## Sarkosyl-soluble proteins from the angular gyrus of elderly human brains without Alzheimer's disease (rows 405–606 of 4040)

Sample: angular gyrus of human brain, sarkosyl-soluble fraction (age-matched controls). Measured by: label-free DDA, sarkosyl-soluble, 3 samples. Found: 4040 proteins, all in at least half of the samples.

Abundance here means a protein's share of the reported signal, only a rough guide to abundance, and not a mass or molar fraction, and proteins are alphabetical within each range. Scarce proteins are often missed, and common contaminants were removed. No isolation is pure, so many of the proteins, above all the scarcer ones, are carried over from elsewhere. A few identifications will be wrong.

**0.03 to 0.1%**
ACAA2 (3-ketoacyl-CoA thiolase, mitochondrial) [P42765]: annotated in: mitochondrion; ACOT9 (Acyl-coenzyme A thioesterase 9, mitochondrial) [Q9Y305]: annotated in: mitochondrion; ACSL3 (Fatty acid CoA ligase Acsl3) [O95573]: annotated in: mitochondrion and peroxisome; ACTR1A (Alpha-centractin) [P61163]: annotated in: cytoplasm and cytoskeleton; ADAM22 (Disintegrin and metalloproteinase domain-containing protein 22) [Q9P0K1]: annotated in: cell membrane and cell projection; ADAM23 (Disintegrin and metalloproteinase domain-containing protein 23) [O75077]: annotated in: cell membrane and secreted; AFG3L2 (Mitochondrial inner membrane m-AAA protease component AFG3L2) [Q9Y4W6]: annotated in: mitochondrion; AGK (Acylglycerol kinase, mitochondrial) [Q53H12]: annotated in: mitochondrion; AHNAK (Neuroblast differentiation-associated protein AHNAK) [Q09666]: annotated in: nucleus; AIFM1 (Apoptosis-inducing factor 1, mitochondrial) [O95831]: annotated in: mitochondrion and cytoplasm; ALCAM (CD166 antigen) [Q13740]: annotated in: cell membrane and cell projection; ALDH4A1 (Delta-1-pyrroline-5-carboxylate dehydrogenase, mitochondrial) [P30038]: annotated in: mitochondrion; AMPH (Amphiphysin) [P49418]: annotated in: cytoplasmic vesicle and secretory vesicle; AP1G1 (AP-1 complex subunit gamma-1) [O43747]: annotated in: Golgi and cytoplasmic vesicle; AP2S1 (AP-2 complex subunit sigma) [P53680]: annotated in: cell membrane and membrane; AP3M2 (AP-3 complex subunit mu-2) [P53677]: annotated in: Golgi and cytoplasmic vesicle membrane; APMAP (Adipocyte plasma membrane-associated protein) [Q9HDC9]: annotated in: membrane; ARHGAP1 (Rho GTPase-activating protein 1) [Q07960]: annotated in: cytoplasm; ARPC1A (Actin-related protein 2/3 complex subunit 1A) [Q92747]: annotated in: cytoplasm and cytoskeleton; ATIC (Bifunctional purine biosynthesis protein ATIC) [P31939]: annotated in: cytoplasm and cytosol; ATP5PD (ATP synthase peripheral stalk subunit d, mitochondrial) [O75947]: annotated in: mitochondrion; ATP6V0C (V-type proton ATPase 16 kDa proteolipid subunit c) [P27449]: annotated in: cytoplasmic vesicle and clathrin-coated vesicle membrane; ATP6V0D1 (V-type proton ATPase subunit d 1) [P61421]: annotated in: membrane and lysosome; ATP6V1D (V-type proton ATPase subunit D) [Q9Y5K8]: annotated in: membrane and cytoplasmic vesicle; ATP6V1E1 (V-type proton ATPase subunit E 1) [P36543]: annotated in: apical cell membrane and cytoplasmic vesicle; AUH (Methylglutaconyl-CoA hydratase, mitochondrial) [Q13825]: annotated in: mitochondrion; CACYBP (Calcyclin-binding protein) [Q9HB71]: annotated in: nucleus and cytoplasm; CALM1 (Calmodulin-1) [P0DP23]: annotated in: cytoplasm and cytoskeleton.
CAMKV (CaM kinase-like vesicle-associated protein) [Q8NCB2]: annotated in: cell membrane and cytoplasmic vesicle membrane; CAP2 (Adenylyl cyclase-associated protein 2) [P40123]: annotated in: cell membrane; CAPZB (F-actin-capping protein subunit beta) [P47756]: annotated in: cytoplasm and cytoskeleton; CD200 (OX-2 membrane glycoprotein) [P41217]: annotated in: cell membrane; CD81 (CD81 antigen) [P60033]: annotated in: cell membrane and basolateral cell membrane; CDK5 (Cyclin-dependent kinase 5) [Q00535]: annotated in: cytoplasm and nucleus; CISD1 (CDGSH iron-sulfur domain-containing protein 1) [Q9NZ45]: annotated in: mitochondrion; CLASP2 (CLIP-associating protein 2) [O75122]: annotated in: cytoplasm and cytoskeleton; CLDN11 (Claudin-11) [O75508]: annotated in: cell junction and tight junction; CLU (Clusterin) [P10909]: annotated in: secreted and cytoplasm; CNRIP1 (CB1 cannabinoid receptor-interacting protein 1) [Q96F85]; COPA (Coatomer subunit alpha) [P53621]: annotated in: cytoplasm and Golgi; COX4I1 (Cytochrome c oxidase subunit 4 isoform 1, mitochondrial) [P13073]: annotated in: mitochondrion; CPNE6 (Copine-6) [O95741]: annotated in: cytoplasm and cell membrane; CRYM (Ketimine reductase mu-crystallin) [Q14894]: annotated in: cytoplasm; CRYZ (Quinone oxidoreductase) [Q08257]: annotated in: cytoplasm; CSE1L (Exportin-2) [P55060]: annotated in: cytoplasm and nucleus; CTNND2 (Catenin delta-2) [Q9UQB3]: annotated in: nucleus and cell junction; CYC1 (Cytochrome c1, heme protein, mitochondrial) [P08574]: annotated in: mitochondrion; DCLK1 (Serine/threonine-protein kinase DCLK1) [O15075]; DDB1 (DNA damage-binding protein 1) [Q16531]: annotated in: cytoplasm and nucleus; DDT (D-dopachrome decarboxylase) [P30046]: annotated in: cytoplasm; DPP10 (Inactive dipeptidyl peptidase 10) [Q8N608]: annotated in: cell membrane; DPYSL4 (Dihydropyrimidinase-related protein 4) [O14531]: annotated in: cytoplasm; DSTN (Destrin) [P60981]; EHD3 (EH domain-containing protein 3) [Q9NZN3]: annotated in: recycling endosome membrane and cell membrane; EIF4A2 (Eukaryotic initiation factor 4A-II) [Q14240]; ENDOD1 (Endonuclease domain-containing 1 protein) [O94919]: annotated in: secreted.
EPB41L2 (Band 4.1-like protein 2) [O43491]: annotated in: cytoplasm and cytoskeleton; EPRS1 (Bifunctional glutamate/proline--tRNA ligase) [P07814]: annotated in: cytoplasm and cytosol; ESYT1 (Extended synaptotagmin-1) [Q9BSJ8]: annotated in: endoplasmic reticulum and cell membrane; FABP7 (Fatty acid-binding protein, brain) [O15540]: annotated in: cytoplasm; FARSA (Phenylalanine--tRNA ligase alpha subunit) [Q9Y285]: annotated in: cytoplasm; FARSB (Phenylalanine--tRNA ligase beta subunit) [Q9NSD9]: annotated in: cytoplasm; FHL1 (Four and a half LIM domains protein 1) [Q13642]: annotated in: cytoplasm and nucleus; FLOT1 (Flotillin-1) [O75955]: annotated in: cell membrane and endosome; GAD2 (Glutamate decarboxylase 2) [Q05329]: annotated in: cytoplasm and cytosol; GARS1 (Glycine--tRNA ligase) [P41250]: annotated in: cytoplasm and cell projection; GDAP1 (Ganglioside-induced differentiation-associated protein 1) [Q8TB36]: annotated in: mitochondrion and cytoplasm; GDAP1L1 (Ganglioside-induced differentiation-associated protein 1-like 1) [Q96MZ0]; GET3 (ATPase GET3) [O43681]: annotated in: cytoplasm and endoplasmic reticulum; GNAI1 (Guanine nucleotide-binding protein G(i) subunit alpha-1) [P63096]: annotated in: nucleus and cytoplasm; GPD1L (Glycerol-3-phosphate dehydrogenase 1-like protein) [Q8N335]: annotated in: cytoplasm; GPM6A (Neuronal membrane glycoprotein M6-a) [P51674]: annotated in: cell membrane and cell projection; GRIA3 (Glutamate receptor 3) [P42263]: annotated in: cell membrane and postsynaptic cell membrane; GUK1 (Guanylate kinase) [Q16774]: annotated in: photoreceptor inner segment and cytoplasm; H2AC6 (Histone H2A type 1-C) [Q93077]: annotated in: nucleus and chromosome; HADH (Hydroxyacyl-coenzyme A dehydrogenase, mitochondrial) [Q16836]: annotated in: mitochondrion; HAPLN1 (Hyaluronan and proteoglycan link protein 1) [P10915]: annotated in: secreted and extracellular space; HNRNPA2B1 (Heterogeneous nuclear ribonucleoproteins A2/B1) [P22626]: annotated in: nucleus and nucleoplasm; HNRNPK (Heterogeneous nuclear ribonucleoprotein K) [P61978]: annotated in: cytoplasm and nucleus; HNRNPL (Heterogeneous nuclear ribonucleoprotein L) [P14866]: annotated in: nucleus and nucleoplasm; HNRNPM (Heterogeneous nuclear ribonucleoprotein M) [P52272]: annotated in: nucleus and nucleolus; HP1BP3 (Heterochromatin protein 1-binding protein 3) [Q5SSJ5]: annotated in: nucleus and chromosome; HSDL1 (Inactive hydroxysteroid dehydrogenase-like protein 1) [Q3SXM5]: annotated in: mitochondrion; HSPA4L (Heat shock 70 kDa protein 4L) [O95757]: annotated in: cytoplasm and nucleus.
HTT (Huntingtin) [P42858]: annotated in: cytoplasm and nucleus; HYOU1 (Hypoxia up-regulated protein 1) [Q9Y4L1]: annotated in: endoplasmic reticulum; IDH3G (Isocitrate dehydrogenase [NAD] subunit gamma, mitochondrial) [P51553]: annotated in: mitochondrion; IGHA1 (Immunoglobulin heavy constant alpha 1) [P01876]: annotated in: secreted and cell membrane; IMMT (MICOS complex subunit MIC60) [Q16891]: annotated in: mitochondrion; IPO5 (Importin-5) [O00410]: annotated in: cytoplasm and nucleus; KCNAB2 (Voltage-gated potassium channel subunit beta-2) [Q13303]: annotated in: cytoplasm and membrane; KIAA0513 (Uncharacterized protein KIAA0513) [O60268]: annotated in: cytoplasm; LLGL1 (Lethal(2) giant larvae protein homolog 1) [Q15334]: annotated in: early endosome membrane and Golgi; LONP1 (Lon protease homolog, mitochondrial) [P36776]: annotated in: mitochondrion; MADD (MAP kinase-activating death domain protein) [Q8WXG6]: annotated in: cell membrane and cytoplasm; MAG (Myelin-associated glycoprotein) [P20916]: annotated in: cell membrane and membrane raft; MAP2K4 (Dual specificity mitogen-activated protein kinase kinase 4) [P45985]: annotated in: cytoplasm and nucleus; MAPRE2 (Microtubule-associated protein RP/EB family member 2) [Q15555]: annotated in: cytoplasm and cytoskeleton; MAPT (Microtubule-associated protein tau) [P10636]: annotated in: cytoplasm and cytosol; MATR3 (Matrin-3) [P43243]: annotated in: nucleus; MCCC2 (Methylcrotonoyl-CoA carboxylase beta chain, mitochondrial) [Q9HCC0]: annotated in: mitochondrion; ME2 (NAD-dependent malic enzyme, mitochondrial) [P23368]: annotated in: mitochondrion; MGLL (Monoglyceride lipase) [Q99685]: annotated in: cytoplasm and cytosol; MOG (Myelin-oligodendrocyte glycoprotein) [Q16653]: annotated in: cell membrane; MT-CO2 (Cytochrome c oxidase subunit 2) [P00403]: annotated in: mitochondrion; MTARC2 (Mitochondrial amidoxime reducing component 2) [Q969Z3]: annotated in: mitochondrion and peroxisome; MTHFD1 (C-1-tetrahydrofolate synthase, cytoplasmic) [P11586]: annotated in: cytoplasm; MYO18A (Unconventional myosin-XVIIIa) [Q92614]: annotated in: Golgi and cytoplasm; NAP1L1 (Nucleosome assembly protein 1-like 1) [P55209]: annotated in: nucleus and melanosome; NAP1L4 (Nucleosome assembly protein 1-like 4) [Q99733]: annotated in: nucleus and cytoplasm; NAPA (Alpha-soluble NSF attachment protein) [P54920]: annotated in: cell membrane; NBEA (Neurobeachin) [Q8NFP9]: annotated in: cytoplasm and membrane.
NCL (Nucleolin) [P19338]: annotated in: nucleus and nucleolus; NDRG1 (Protein NDRG1) [Q92597]: annotated in: cytoplasm and cytosol; NDRG3 (Protein NDRG3) [Q9UGV2]; NDUFA11 (NADH dehydrogenase [ubiquinone] 1 alpha subcomplex subunit 11) [Q86Y39]: annotated in: mitochondrion; NDUFS4 (NADH dehydrogenase [ubiquinone] iron-sulfur protein 4, mitochondrial) [O43181]: annotated in: mitochondrion; NDUFS5 (NADH dehydrogenase [ubiquinone] iron-sulfur protein 5) [O43920]: annotated in: mitochondrion; NDUFS7 (NADH dehydrogenase [ubiquinone] iron-sulfur protein 7, mitochondrial) [O75251]: annotated in: mitochondrion; NECAP1 (Adaptin ear-binding coat-associated protein 1) [Q8NC96]: annotated in: cytoplasmic vesicle and clathrin-coated vesicle membrane; NIPSNAP2 (Protein NipSnap homolog 2) [O75323]: annotated in: mitochondrion; NPTX1 (Neuronal pentraxin-1) [Q15818]: annotated in: secreted and cytoplasmic vesicle; NRXN3 (Neurexin-3) [Q9Y4C0]: annotated in: presynaptic cell membrane; NTRK2 (BDNF/NT-3 growth factors receptor) [Q16620]: annotated in: cell membrane and endosome membrane; OGDHL (2-oxoglutarate dehydrogenase-like, mitochondrial) [Q9ULD0]: annotated in: mitochondrion; OMG (Oligodendrocyte-myelin glycoprotein) [P23515]: annotated in: cell membrane; OPCML (Opioid-binding protein/cell adhesion molecule) [Q14982]: annotated in: cell membrane; OSBPL1A (Oxysterol-binding protein-related protein 1) [Q9BXW6]: annotated in: late endosome; OXR1 (Oxidation resistance protein 1) [Q8N573]: annotated in: mitochondrion; P4HB (Protein disulfide-isomerase) [P07237]: annotated in: endoplasmic reticulum and melanosome; PA2G4 (Proliferation-associated protein 2G4) [Q9UQ80]: annotated in: cytoplasm and nucleus; PAFAH1B1 (Platelet-activating factor acetylhydrolase IB subunit beta) [P43034]: annotated in: cytoplasm and cytoskeleton; PCBP1 (Poly(rC)-binding protein 1) [Q15365]: annotated in: nucleus and cytoplasm; PCBP2 (Poly(rC)-binding protein 2) [Q15366]: annotated in: nucleus and cytoplasm; PDCD6IP (Programmed cell death 6-interacting protein) [Q8WUM4]: annotated in: cytoplasm and cytosol; PDE2A (cGMP-dependent 3',5'-cyclic phosphodiesterase) [O00408]: annotated in: cell membrane and mitochondrion; PDXP (Chronophin) [Q96GD0]: annotated in: cytoplasm and cytosol; PFN1 (Profilin-1) [P07737]: annotated in: cytoplasm and cytoskeleton; PFN2 (Profilin-2) [P35080]: annotated in: cytoplasm and cytoskeleton; PGD (6-phosphogluconate dehydrogenase, decarboxylating) [P52209]: annotated in: cytoplasm.
PGM1 (Phosphoglucomutase-1) [P36871]: annotated in: cytoplasm; PGM2L1 (Glucose 1,6-bisphosphate synthase) [Q6PCE3]: annotated in: cytoplasm and cytosol; PIP4K2C (Phosphatidylinositol 5-phosphate 4-kinase type-2 gamma) [Q8TBX8]: annotated in: endoplasmic reticulum and cytoplasm; PPP3CA (Protein phosphatase 3 catalytic subunit alpha) [Q08209]: annotated in: cytoplasm and cell membrane; PREP (Prolyl endopeptidase) [P48147]: annotated in: cytoplasm; PRKCA (Protein kinase C alpha type) [P17252]: annotated in: cytoplasm and cell membrane; PRKCE (Protein kinase C epsilon type) [Q02156]: annotated in: cytoplasm and cytoskeleton; PRNP (Major prion protein) [P04156]: annotated in: cell membrane and Golgi; PSD3 (PH and SEC7 domain-containing protein 3) [Q9NYI0]: annotated in: cell membrane and cell projection; PSMD1 (26S proteasome non-ATPase regulatory subunit 1) [Q99460]; PSMD2 (26S proteasome non-ATPase regulatory subunit 2) [Q13200]; PTPA (Serine/threonine-protein phosphatase 2A activator) [Q15257]: annotated in: cytoplasm and nucleus; RAB18 (Ras-related protein Rab-18) [Q9NP72]: annotated in: endoplasmic reticulum and Golgi; RAB2A (Ras-related protein Rab-2A) [P61019]: annotated in: endoplasmic reticulum and melanosome; RAB35 (Ras-related protein Rab-35) [Q15286]: annotated in: cell membrane and membrane; RPL10A (Large ribosomal subunit protein uL1) [P62906]: annotated in: cytoplasm; RPL13 (Large ribosomal subunit protein eL13) [P26373]: annotated in: cytoplasm; RPL4 (Large ribosomal subunit protein uL4) [P36578]: annotated in: cytoplasm; RPL6 (Large ribosomal subunit protein eL6) [Q02878]: annotated in: cytoplasm and cytosol; RPL7 (Large ribosomal subunit protein uL30) [P18124]: annotated in: cytoplasm; RPL7A (Large ribosomal subunit protein eL8) [P62424]: annotated in: cytoplasm; RPLP0 (Large ribosomal subunit protein uL10) [P05388]: annotated in: nucleus and cytoplasm; RPS13 (Small ribosomal subunit protein uS15) [P62277]: annotated in: cytoplasm and nucleus; RPS2 (Small ribosomal subunit protein uS5) [P15880]: annotated in: cytoplasm and nucleus; RPS4X (Small ribosomal subunit protein eS4, X isoform) [P62701]: annotated in: cytoplasm and nucleus; RPS9 (Small ribosomal subunit protein uS4) [P46781]: annotated in: cytoplasm and nucleus; SCAI (Protein SCAI) [Q8N9R8]: annotated in: membrane and nucleus; SEPTIN11 (Septin-11) [Q9NVA2]: annotated in: cytoplasm and cytoskeleton.
SERPINA1 (Alpha-1-antitrypsin) [P01009]: annotated in: secreted and endoplasmic reticulum; SFXN3 (Sideroflexin-3) [Q9BWM7]: annotated in: mitochondrion; SGIP1 (SH3-containing GRB2-like protein 3-interacting protein 1) [Q9BQI5]: annotated in: membrane and clathrin-coated pit; SLC25A27 (Mitochondrial uncoupling protein 4) [O95847]: annotated in: mitochondrion; SLC44A1 (Choline transporter-like protein 1) [Q8WWI5]: annotated in: cell membrane and mitochondrion; SNAP25 (Synaptosomal-associated protein 25) [P60880]: annotated in: cytoplasm and perinuclear region; SNAP91 (Clathrin coat assembly protein AP180) [O60641]: annotated in: cell membrane and membrane; SNCB (Beta-synuclein) [Q16143]: annotated in: cytoplasm; SND1 (Staphylococcal nuclease domain-containing protein 1) [Q7KZF4]: annotated in: cytoplasm and nucleus; ST6GALNAC1 (Alpha-N-acetylgalactosaminide alpha-2,6-sialyltransferase 1) [Q9NSC7]: annotated in: Golgi; STX1B (Syntaxin-1B) [P61266]: annotated in: membrane and nucleus; SV2B (Synaptic vesicle glycoprotein 2B) [Q7L1I2]: annotated in: cytoplasmic vesicle and secretory vesicle; SYN3 (Synapsin-3) [O14994]: annotated in: cytoplasmic vesicle and secretory vesicle; SYT2 (Synaptotagmin-2) [Q8N9I0]: annotated in: cytoplasmic vesicle and secretory vesicle; SYT7 (Synaptotagmin-7) [O43581]: annotated in: cell membrane and presynaptic cell membrane; TAGLN3 (Transgelin-3) [Q9UI15]; TALDO1 (Transaldolase) [P37837]: annotated in: nucleus and cytoplasm; TBCD (Tubulin-specific chaperone D) [Q9BTW9]: annotated in: cell junction and tight junction; TLN1 (Talin-1) [Q9Y490]: annotated in: cell projection and ruffle membrane; TOMM40 (Mitochondrial import receptor subunit TOM40 homolog) [O96008]: annotated in: mitochondrion; TUBA8 (Tubulin alpha-8 chain) [Q9NY65]: annotated in: cytoplasm and cytoskeleton; TUBB6 (Tubulin beta-6 chain) [Q9BUF5]: annotated in: cytoplasm and cytoskeleton; TXN (Thioredoxin) [P10599]: annotated in: nucleus and cytoplasm; UBA6 (Ubiquitin-like modifier-activating enzyme 6) [A0AVT1]; UBE2N (Ubiquitin-conjugating enzyme E2 N) [P61088]: annotated in: nucleus and cytoplasm; UBR4 (E3 ubiquitin-protein ligase UBR4) [Q5T4S7]: annotated in: cytoplasm and cytoskeleton; UQCRQ (Cytochrome b-c1 complex subunit 8) [O14949]: annotated in: mitochondrion; USP7 (Ubiquitin carboxyl-terminal hydrolase 7) [Q93009]: annotated in: nucleus and cytoplasm.
VARS1 (Valine--tRNA ligase) [P26640]; VAT1L (Synaptic vesicle membrane protein VAT-1 homolog-like) [Q9HCJ6]; XPO1 (Exportin-1) [O14980]: annotated in: cytoplasm and nucleus; XPO7 (Exportin-7) [Q9UIA9]: annotated in: cytoplasm and nucleus; XRCC6 (X-ray repair cross-complementing protein 6) [P12956]: annotated in: nucleus and chromosome; YWHAZ (14-3-3 protein zeta/delta) [P63104]: annotated in: cytoplasm and melanosome.